# Rattus norvegicus Ctnna3 (Catenin alpha 3)

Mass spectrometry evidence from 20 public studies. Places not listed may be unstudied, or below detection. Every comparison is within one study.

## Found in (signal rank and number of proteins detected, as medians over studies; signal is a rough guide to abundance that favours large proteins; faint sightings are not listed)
- trigeminal ganglion — no. 440 of 4800 (1 study)
- heart — no. 1000 of 4200 (7 studies, 540 to 1600)
- spinal cord — no. 1300 of 6700 (2 studies, 200 to 2400)
- left atrium — no. 1600 of 5600 (1 study)
- atrial cardiomyocytes — no. 1500 of 4400 (1 study)
- right atrium — no. 1700 of 5700 (1 study)
- cardiomyocyte-neuron co-culture — no. 1200 of 2500 (1 study)
- right ventricle — no. 1800 of 5300 (1 study)
- cardiomyocytes — no. 1900 of 5500 (1 study)
- heart left ventricle — no. 1500 of 3300 (3 studies, 780 to 1700)
- left ventricle — no. 2700 of 5400 (1 study)
- cerebellum molecular layer — no. 2900 of 5100 (1 study)
- cerebellar white matter — no. 3100 of 4900 (1 study)
- glomerulus — no. 4300 of 6200 (1 study)

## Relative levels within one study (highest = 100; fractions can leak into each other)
- left atrium 100, right ventricle 73, right atrium 72, left ventricle 37

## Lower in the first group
- doxorubicin vs saline [hearts of young Sprague-Dawley rats, males and females pooled]: 1.8x (n=6)
- Tbx18 transduction vs GFP transduction [neonatal rat ventricular myocytes in culture]: 1.3x (n=5)

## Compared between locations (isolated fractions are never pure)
- left atrium vs left ventricle [heart tissue of rats]: 2.7x higher (n=3)